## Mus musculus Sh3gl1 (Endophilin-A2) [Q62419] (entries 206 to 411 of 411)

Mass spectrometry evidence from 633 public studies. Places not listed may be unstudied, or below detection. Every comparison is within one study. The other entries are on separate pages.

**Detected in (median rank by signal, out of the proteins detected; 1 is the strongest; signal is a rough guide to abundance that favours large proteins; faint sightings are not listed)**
  pre-B cells	no. 1500 of 3000 (2 studies, 1300 to 1800)
  kidney (Mus musculus with Mouse kidney parvovirus)	no. 1300 of 2100 (1 study)
  C2C12 myoblasts	no. 1200 of 1700 (1 study)
  intestinal epithelial cells	no. 2500 of 7300 (1 study)
  kidney medullary cells	no. 1900 of 4200 (1 study)
  colon epithelium (Mus musculus with Citrobacter rodentium)	no. 2300 of 6300 (1 study)
  preCFU-E bone marrow progenitors	no. 1900 of 4400 (1 study)
  late 1-cell embryo	no. 2100 of 5200 (2 studies, 1400 to 2900)
  hypothalamus	no. 2300 of 6000 (5 studies, 810 to 3800)
  olfactory bulb	no. 1800 of 3600 (3 studies, 990 to 2000)
  mammary tumor cells	no. 1600 of 2800 (2 studies, 1200 to 1900)
  alveolar type 2 cells	no. 1800 of 3700 (1 study)
  lineage-negative bone marrow cells	no. 1900 of 4000 (1 study)
  muscle	no. 1800 of 3500 (2 studies, 1600 to 2000)
  TtT/GF cells	no. 1400 of 2000 (1 study)
  sublingual gland	no. 1900 of 3900 (1 study)
  Th17 cells	no. 2100 of 4600 (2 studies, 1700 to 2500)
  KP-1 cells	no. 1900 of 3600 (1 study)
  MII oocytes	no. 2200 of 5200 (2 studies, 1600 to 2900)
  RAW264.7 cells	no. 2300 of 5300 (3 studies, 1400 to 2600)
  motor cortex	no. 1400 of 2100 (1 study)
  BV-2 cells	no. 2500 of 6200 (3 studies, 1900 to 3700)
  liver	no. 2400 of 5600 (53 studies, middle half 1900 to 2900)
  tail tendon	no. 1500 of 2300 (1 study)
  activated T cells	no. 1500 of 2300 (1 study)
  mixed forebrain culture	no. 1800 of 3300 (1 study)
  Paneth cells	no. 2100 of 4600 (1 study)
  hepatocytes	no. 2600 of 6600 (3 studies, 740 to 4300)
  primary hepatocytes	no. 2200 of 4900 (2 studies, 1200 to 3300)
  small intestine	no. 2500 of 6000 (2 studies, 1700 to 3300)
  Paneth cells (Mus musculus with Salmonella enterica)	no. 2200 of 4600 (1 study)
  kidney	no. 2500 of 5900 (15 studies, middle half 1700 to 3000)
  ML-1 cells	no. 2700 of 7000 (1 study)
  prostate	no. 1900 of 3100 (2 studies, 1700 to 2000)
  saliva	no. 1800 of 2700 (1 study)
  pancreas	no. 3000 of 7400 (2 studies, 2800 to 3100)
  cortical GFP-negative cells	no. 2200 of 3900 (2 studies, 1900 to 2400)
  mesangial cells	no. 2000 of 3500 (1 study)
  muscle-tendon junction	no. 2100 of 3400 (1 study)
  skeletal muscle	no. 2200 of 3800 (6 studies, 700 to 2500)
  heart	no. 2400 of 4300 (18 studies, middle half 1900 to 3000)
  submandibular gland	no. 2300 of 3900 (1 study)
  cancer-associated fibroblasts	no. 2700 of 5500 (1 study)
  ileum	no. 2900 of 6100 (1 study)
  bone marrow monocytes	no. 2400 of 4100 (1 study)
  N9 microglia	no. 3000 of 6300 (1 study)
  liver-recruited macrophages	no. 2600 of 4600 (1 study)
  marginal zone B cells	no. 2600 of 4900 (1 study)
  splenic marginal zone B cells	no. 2600 of 4900 (1 study)
  peritoneal mast cells	no. 2600 of 4700 (1 study)
  distal colon	no. 2900 of 6000 (1 study)
  proximal colon	no. 3000 of 5900 (1 study)
  reprogrammed hepatocytes	no. 2400 of 3800 (1 study)
  NSC-34 cells	no. 3100 of 6300 (1 study)
  ventral tegmental area	no. 2200 of 3200 (1 study)
  IMG microglial cells	no. 3400 of 7700 (2 studies, 3100 to 3700)
  left atrium	no. 2800 of 5300 (2 studies, 2700 to 3000)
  colon epithelial cells	no. 3000 of 5800 (4 studies, 1300 to 3600)
  bone marrow pro/pre-B cells	no. 2600 of 4200 (1 study)
  cecum	no. 2600 of 4200 (1 study)
  heart left ventricle	no. 2600 of 4200 (3 studies, 1700 to 2800)
  left ventricle	no. 2900 of 4900 (3 studies, 2800 to 3300)
  AML cells	no. 3100 of 5600 (1 study)
  inhibitory forebrain neurons	no. 2500 of 3800 (1 study)
  right atrium	no. 3100 of 5500 (2 studies, 3000 to 3100)
  sperm	no. 2800 of 4200 (1 study)
  kidney tubules	no. 3300 of 6100 (2 studies, 3000 to 3600)
  spinal cord macrophages	no. 3900 of 8400 (1 study)
  soleus muscle	no. 3100 of 4700 (2 studies, 2600 to 3500)
  right ventricle	no. 3200 of 4900 (3 studies, 2900 to 3300)
  mammary xenograft tumor (Homo sapiens with Mus musculus)	no. 4400 of 8100 (1 study)
  bone marrow inflammatory monocytes	no. 4400 of 6700 (1 study)
  hippocampal graft (Homo sapiens with Mus musculus)	no. 4700 of 7600 (1 study)

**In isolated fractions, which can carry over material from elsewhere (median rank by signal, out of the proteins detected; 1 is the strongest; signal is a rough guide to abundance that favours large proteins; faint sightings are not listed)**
  T-cell blasts, exosomes	no. 37 of 3100 (1 study)
  GT1-7 cells, mitochondria	no. 39 of 3400 (1 study)
  T-cell blasts, T-cell immunological synaptosomes	no. 39 of 3300 (1 study)
  B16-F1 cells, extracellular vesicles	no. 68 of 1500 (1 study)
  B16-F10 cells, extracellular vesicles	no. 74 of 1400 (2 studies, 53 to 95)
  K7M2 cells, extracellular vesicles	no. 71 of 700 (1 study)
  RAW264.7 cells, exosomes	no. 79 of 790 (1 study)
  B16-F1R2 cells, extracellular vesicles	no. 120 of 1500 (1 study)
  brain, synaptoneurosomes	no. 210 of 4300 (1 study)
  4T1 cells, microvesicles	no. 78 of 460 (1 study)
  RAW264.7 osteoclast-like cells, extracellular vesicles	no. 94 of 610 (1 study)
  striatum, synaptosomes	no. 400 of 7800 (1 study)
  dermal microvascular endothelial cells, extracellular vesicles	no. 280 of 3300 (1 study)
  Melan-A cells, extracellular vesicles	no. 140 of 830 (1 study)
  67NR cells, extracellular vesicles	no. 130 of 510 (1 study)
  brain, mitochondria	no. 350 of 3100 (1 study)
  cortical neuron neurites, neurites	no. 450 of 4500 (1 study)
  embryonic stem cells, chromatin	no. 650 of 7900 (1 study)
  iKras PDAC cells, RNA-bound proteins (OOPS interface)	no. 450 of 2600 (1 study)
  bone marrow-derived dendritic cells, phagosomes	no. 450 of 2300 (1 study)
  cerebral cortex, synaptoneurosomes	no. 940 of 8600 (1 study)
  iKras PDAC cells, OOPS organic phase	no. 540 of 2600 (1 study)
  liver, extracellular matrix	no. 590 of 2800 (1 study)
  C2C12 cells, cytoplasm	no. 950 of 6900 (1 study)
  SCLC cells, extracellular vesicles	no. 560 of 2300 (1 study)
  hepatic stellate cells, cytosol	no. 650 of 3100 (1 study)
  hippocampus, synaptosomes	no. 820 of 4900 (4 studies, 580 to 2000)
  MH-S cells, extracellular vesicles	no. 800 of 4300 (1 study)
  tail tendon, soluble fraction	no. 620 of 2600 (1 study)
  hepatic stellate cells, membranes	no. 840 of 3900 (1 study)
  pancreas, soluble fraction	no. 880 of 4000 (1 study)
  cortical neuron soma, soma	no. 1100 of 5800 (1 study)
  hippocampus, FACS-sorted mossy fiber synaptosomes	no. 700 of 2400 (1 study)
  brain microvessels, microvascular fragments	no. 1400 of 9100 (1 study)
  pancreatic cancer cells, culture medium	no. 820 of 2800 (1 study)
  bone marrow neutrophils, neutrophil extracellular traps (Mus musculus with SFTS virus)	no. 1000 of 4200 (1 study)
  brain, synaptic vesicles	no. 900 of 3100 (1 study)
  liver, membranes	no. 960 of 3500 (1 study)
  bone marrow neutrophils, neutrophil extracellular traps	no. 1100 of 4600 (1 study)
  bone marrow, cytoplasm	no. 1400 of 7300 (1 study)
  cerebral cortex, synaptosomes	no. 1400 of 6400 (2 studies, 1100 to 1600)
  bone marrow, membranes	no. 1600 of 8500 (1 study)
  mesothelial cells, membranes	no. 1400 of 6000 (1 study)
  hippocampus, cytosol	no. 1600 of 7800 (1 study)
  lung, nuclear extract	no. 1700 of 7400 (1 study)
  small intestinal epithelial cells, membranes	no. 1600 of 6400 (1 study)
  small intestinal epithelial cells, cytosol	no. 1500 of 4900 (1 study)
  kidney, nuclear extract	no. 2000 of 7200 (1 study)
  cerebral cortex, cytosol	no. 2300 of 8200 (1 study)

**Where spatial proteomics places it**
  cytoplasm	liver

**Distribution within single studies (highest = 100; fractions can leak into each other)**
  glomerular endothelial cells 100, mesangial cells 41, podocytes 33
  brain 100, kidney 44, liver 39
  cultured microglia 100, BV-2 cells 45, microglia 30
  brain 100, liver 36, kidney 31
  brain 100, spleen 47, bone marrow 38, subcutaneous white adipose tissue 36, down to skeletal muscle 12
  fractions of neural stem cells: whole 100, cytosol 75, nucleus 38
  cerebellum 100, frontal cortex 82, hippocampus 72, olfactory bulb 72, down to tectum 34
  fractions of 4T1 cells: small extracellular vesicles 100, large extracellular vesicles 21, blebbisomes 7, motile vesicles 7, down to 2800 g pellet 6

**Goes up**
  angiotensin II infusion vs saline, in aorta segments of adult male Ldlr-/- mice: 2.3-fold (n=48)
  blastocyst vs full-grown oocyte, in blastocysts from C57BL/6J female x PWK/PhJ male mice, cultured in vitro from 8-cell embryos vs full-grown oocytes of C57BL/6J female mice: 2.1-fold (n=2)
  sorafenib vs DMSO, in C2C12 mouse myotubes: 1.6-fold (n=3)
  neonatal vs normal-hearing adult, in cochleae of male BALB/c mice vs cochleae of adult male BALB/c mice: 2.7-fold (n=3)
  8 weeks high-fat diet vs 8 weeks regular chow, in epididymal visceral white adipose tissue of mice: 4.4-fold (n=5)
  4 weeks high-fat diet then 4 weeks chow vs 8 weeks regular chow, in epididymal visceral white adipose tissue of mice: 3.6-fold (n=5)
  heterozygous Chchd10 mutant knock-in vs wild type, in heart tissue of mice: 1.4-fold (n=4)
  Pam3CSK4 priming then transfected Kdo2-lipid A vs untreated, in immortalized bone-marrow-derived macrophages from mice: 1.6-fold (n=3)
  wild-type Citrobacter rodentium infection vs uninfected, in intestinal epithelial cells isolated from the colon of mice: 1.3-fold (n=2)
  CCl4 vs olive oil control, in liver of male C57BL/6 mice: 1.5-fold (n=3)
  hepatocyte Tsc1 knockout with RagA GTP vs wild type, in livers of adult female mice after 24 h fasting: 1.3-fold (n=4)
  hepatocyte-specific Atg7 knockout vs control, in cytoplasmic fraction of livers from 3-month-old C57BL/6 mice: 1.9-fold
  32 °C vs 37 °C, both in 350 mOsm/l medium, in quiescent primary lung fibroblasts from mice, grown to confluence in culture: 1.4-fold (n=2)
  IL-4 vs untreated, in cultured primary mouse mast cells: 1.8-fold (n=4)
  IgE and IL-4 vs untreated, in cultured primary mouse mast cells: 1.6-fold (n=4)
  valinomycin vs vehicle, in mouse NIH-3T3 fibroblasts: 2.3-fold (n=3)
  IFN-γ and LPS (24 h) vs untreated, in mouse RAW264.7 macrophage cell line: 2.2-fold (n=3, technical repeats)
  Pkp2 conditional knockout vs control, in right ventricle of mice: 1.6-fold (n=5)
  chronic hypoxia added to high-fat diet and L-NAME vs high-fat diet and L-NAME alone, in right ventricle of adult mice: 1.6-fold (n=5)

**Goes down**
  CD3/CD28 activation for 48 h vs non-stimulated, empty vector, in primary CD4+ T cells from mice transduced with an empty vector: 1.7-fold (n=4)
  CD3/CD28 stimulation for 48 h vs not stimulated, Foxk1 knockout, in CD8+ T cells from wild-type mice: 2.3-fold (n=4)
  C. rodentium-attached vs non-attached cells, wild-type infection at 6 dpi, in EpCAM+ colonic epithelial cells sorted from distal colon of C57BL/6 mice: 1.5-fold (n=3)
  C. rodentium-attached vs non-attached cells, CRM12 infection at 6 dpi, in EpCAM+ colonic epithelial cells sorted from distal colon of C57BL/6 mice: 1.7-fold (n=3)
  CYLD-deficient vs wild-type, day 3 of reprogramming, in mouse embryonic fibroblasts and early iPSC colonies during reprogramming with Yamanaka factors: 1.6-fold (n=3)
  CYLD-deficient vs wild-type, day 4 of reprogramming, in mouse embryonic fibroblasts and early iPSC colonies during reprogramming with Yamanaka factors: 1.8-fold (n=3)
  2i + LIF medium vs serum + LIF medium, in chromatin purified by SPACE from 46C mouse embryonic stem cells: 2.8-fold (n=2)
  transfected Kdo2-lipid A (1 ng/mL, 24 h) vs untreated, in immortalized bone-marrow-derived macrophages from mice: 1.5-fold (n=3)
  Coxiella burnetii infection vs uninfected, in extracellular vesicles from J774 mouse macrophage cultures: 2-fold
  4 weeks vs 1 week of age, in kidney of C57BL/6J mice: 2.2-fold (n=10)
  postnatal day 1 vs embryonic day 15.5, wild type, in whole lenses of postnatal day 1 C57BL/6J mice vs whole lenses of embryonic day 15.5 C57BL/6J mice: 1.3-fold (n=3)
  NPLC0393 vs no NPLC0393, both with CCl4, in liver of male C57BL/6 mice: 1.4-fold (n=3)
  4 weeks vs 1 week of age, in liver of C57BL/6J mice: 1.8-fold (n=10)
  day 21 vs day 7 of osteogenic differentiation, in matrix vesicles isolated from extracellular matrix of MC3T3-E1 mouse osteoblast cultures: 1.4-fold (n=3)
  4F mini-oocytes (day 21) vs in vivo fully grown oocytes, in oocyte-like cells (mini-oocytes) induced in culture from mouse embryonic stem cells vs fully grown oocytes collected from ovaries of mice: 1.7-fold (n=3)
  24 h 2D culture of primary hepatocytes vs whole liver, in primary hepatocytes isolated from liver of adult male C57BL/6NTac mice and 2D-cultured vs liver of adult male C57BL/6NTac mice: 2.3-fold (n=8)
  Mfn2 knockout vs control, at 8 weeks, in YFP-high sorted Purkinje neurons of mice: 2-fold (n=3)
  old vs young, in back skin of mice: 1.3-fold (n=4)
  glutamatergic neuron-specific Fbxo7 knockout vs wild type, in synaptic membrane fraction from striatum of mice: 2.1-fold (n=3)
  high-fat diet vs control diet, in subcutaneous white adipose tissue of adult male C57BL/6 mice: 1.7-fold (n=6)

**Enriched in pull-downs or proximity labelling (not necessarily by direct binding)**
  TH-Cre;Rosa26-TurboID biotinylated-protein pull-down vs wild-type without TurboID, in streptavidin pull-downs from brainstem of adult mice: quantified only in TurboID mice (n=3)
  HDAC6 pull-down in wild-type vs HDAC6 knockout cells, both treated with cytochalasin D, in anti-HDAC6 pull-downs from mouse fibroblast cells: 6.6-fold (n=3)
  Homer1 intrabody-TurboID vs control TurboID, in biotinylated proteins captured from hippocampal CA1 pyramidal neurons of mice: 4-fold (n=4)
  BirA*-TRIP6 proximity labelling vs BirA* alone, in streptavidin pull-downs of biotinylated proteins from mouse im-PSC-C2 pancreatic fibroblasts: quantified only in TRIP6 bait (n=3)
  GFP-liprin-α1 pull-down vs GFP alone, basal glucose, in anti-GFP pull-downs from mouse MIN6 cells expressing GFP-liprin-α1 vs anti-GFP pull-downs from mouse MIN6 cells expressing GFP: quantified only in Liprin basal (n=3)
  BIN1 isoform 1-TurboID vs cytosolic TurboID proximity labeling, in streptavidin pull-downs of TurboID-biotinylated proteins from mouse N2a neuroblastoma cells stably expressing TurboID, labelled with 50 µM biotin for 30 min: 2.1-fold (n=3)
  R3 peptide pull-down vs A3 control peptide pull-down, in pull-downs with biotinylated peptides from sciatic nerve axoplasm of mice: quantified only in R3 peptide (n=3)
  APEX2 labeling vs APEX2-negative control, in streptavidin pull-downs from striatum of adult mice with APEX2 expressed in dopaminergic neurons: quantified only in Str APEX2 (n=4)

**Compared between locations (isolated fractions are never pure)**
  MoVes vs small EVs, in extracellular vesicles from mouse 4T1 breast cancer cells: 12-fold lower (n=3)
  MoVes vs large EVs, in extracellular vesicles from mouse 4T1 breast cancer cells: 3.3-fold lower (n=3)
  cerebellum vs hippocampus, males, in Mus musculus synaptic membranes: 1.8-fold higher (n=4)
  kidney vs brain, in Mus musculus: 2.3-fold lower (n=2)
  kidney vs brain, in Mus musculus: 3.3-fold lower (n=2)
  liver vs brain, in Mus musculus: 2.6-fold lower (n=2)
  liver vs brain, in Mus musculus: 2.8-fold lower (n=2)
  lung vs liver, ZT7, in Mus musculus nuclear extract: 2.1-fold higher (n=3)
  mesangial cells vs endothelial cells, in Mus musculus: 2-fold lower (n=5)
  nucleus vs whole cell input, in mouse neural stem cells: 2.4-fold lower (n=4)
  nucleus vs cytosol, in mouse neural stem cells: 1.9-fold lower (n=4)
  sorted mast cells vs total peritoneal exudate cells, in Mus musculus: 2.1-fold lower (n=6)
  podocytes vs endothelial cells, in Mus musculus: 3.1-fold lower (n=5)
  TIS vs parental cell lysate, in Mus musculus T-cell blasts: 3.5-fold higher (n=3)
  exosomes vs parental cell lysate, in Mus musculus T-cell blasts: 4.7-fold higher (n=3)
  TIS vs parental cell lysate, in Mus musculus T-cell blasts: 4.6-fold higher (n=3)
  exosomes vs parental cell lysate, in Mus musculus T-cell blasts: 1.7-fold higher (n=3)
  tendon vs central muscle, in soleus muscle of mice, dissected into parts: 4.3-fold higher (n=4)
  tendon vs muscle-tendon junction, in soleus muscle of mice, dissected into parts: 2.1-fold higher (n=4)

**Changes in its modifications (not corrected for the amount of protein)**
  S288 phosphorylation (Q62419): dexamethasone vs untreated, both insulin-stimulated, in mouse 3T3-L1 adipocytes differentiated in culture: 2.1-fold higher (n=4)
  S288 phosphorylation (Q62419): dexamethasone vs untreated, both unstimulated, in mouse 3T3-L1 adipocytes differentiated in culture: 2.3-fold higher (n=4)
  S288 phosphorylation (Q62419): TNF vs untreated, both unstimulated, in mouse 3T3-L1 adipocytes differentiated in culture: 2.2-fold higher (n=4)
  S288 phosphorylation (Q62419): EPO vs untreated, wild-type JAK2, in mouse Ba/F3 pro-B cells expressing JAK2: 3.9-fold higher (n=4)
  S288 phosphorylation (Q62419): ruxolitinib and EPO vs EPO alone, wild-type JAK2, in mouse Ba/F3 pro-B cells expressing JAK2: 4-fold lower (n=4)
  S288 phosphorylation (Q62419): Ybx1 shRNA knockdown vs non-targeting shRNA, in mouse Ba/F3 pro-B cells expressing JAK2 V617F: 2.8-fold higher (n=4)
  S288 phosphorylation (Q62419): 1-NM-PP1 vs DMSO pretreatment, both with 4OHT induction, in Erk1-knockout, Erk2-null mouse embryonic stem cells expressing analogue-sensitive Erk2 Q103A and inducible cRAF-ErT2: 1.5-fold higher (n=3)
  S288 phosphorylation (Q62419): 32 °C vs 37 °C, both in 350 mOsm/l medium, in quiescent primary lung fibroblasts from mice, grown to confluence in culture: 1.4-fold lower (n=2)
  S288 phosphorylation (Q62419): BVD-523 vs no inhibitor, Erk1 R84S, day 3, in mouse NIH3T3 cell clones stably expressing human Erk1: 5.3-fold lower (n=3)